**ADAMTSL4 ADAMTS like 4, Equus caballus**

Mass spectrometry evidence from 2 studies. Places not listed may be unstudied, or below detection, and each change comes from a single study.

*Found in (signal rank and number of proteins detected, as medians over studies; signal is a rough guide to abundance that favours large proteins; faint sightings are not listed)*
- articular cartilage; #720 of 3000 (1 study)
- deep digital flexor tendon; #900 of 3900 (1 study)
- superficial digital flexor tendon; #1000 of 4600 (1 study)
- common digital extensor tendon; #1400 of 3800 (1 study)

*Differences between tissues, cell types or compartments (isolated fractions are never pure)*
- deep digital flexor tendon vs common digital extensor tendon — Equus caballus — 1.7-fold higher (n=19)
- superficial digital flexor tendon vs common digital extensor tendon — Equus caballus — 1.7-fold higher (n=19)